**Saccharomyces cerevisiae COQ8 (Atypical kinase COQ8, mitochondrial)**

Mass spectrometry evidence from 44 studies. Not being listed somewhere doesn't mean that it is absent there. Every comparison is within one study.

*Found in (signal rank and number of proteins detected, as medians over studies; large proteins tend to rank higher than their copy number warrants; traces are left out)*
- cultured cells; #1900 of 3800 (37 studies, middle half 1500 to 2200)

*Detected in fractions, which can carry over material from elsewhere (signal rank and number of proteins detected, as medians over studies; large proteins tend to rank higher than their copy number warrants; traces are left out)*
- cultured cells, ER membranes, Rtn1 immunoisolation; #450 of 2300 (1 study)
- cultured cells, ER membranes, Elo3 immunoisolation; #480 of 2100 (1 study)
- cultured cells, carbonate-washed membranes; #740 of 2900 (1 study)
- cultured cells, mitochondria; #770 of 2800 (5 studies, 310 to 1100)
- cultured cells, nucleus; #880 of 3400 (1 study)
- cultured cells, 3,000 g pellet; #1100 of 3900 (1 study)

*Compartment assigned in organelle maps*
- mitochondrion; yeast cells

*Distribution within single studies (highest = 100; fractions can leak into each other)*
- fractions of cultured cells: ER membranes, Rtn1 immunoisolation 100, carbonate-washed membranes 71, crude membranes 39, whole 24
- fractions of cultured cells: 3,000 g pellet 100, 1,000 g pellet 76, 6,000 g pellet 25

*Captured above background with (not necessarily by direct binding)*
- Mcm4-GFP pull-down vs untagged control, both untreated, in GFP-trap pull-downs from Saccharomyces cerevisiae W303 cells: quantified only in Mcm4-GFP, untreated (n=4)
- intermembrane space APEX vs no APEX, wild type, in streptavidin pull-downs of biotinylated proteins from isolated mitochondria of Saccharomyces cerevisiae: quantified only in WT IMS-APEX (n=4)

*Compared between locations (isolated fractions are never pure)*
- Elo3-isolated ER membranes vs whole cell lysate, in Saccharomyces cerevisiae cells expressing Elo3 bait grown in SCD complete medium: 5.2× higher (n=3)
- Rtn1-isolated ER membranes vs whole cell lysate, in Saccharomyces cerevisiae cells expressing Rtn1 bait grown in SCD complete medium: 5.5× higher (n=3)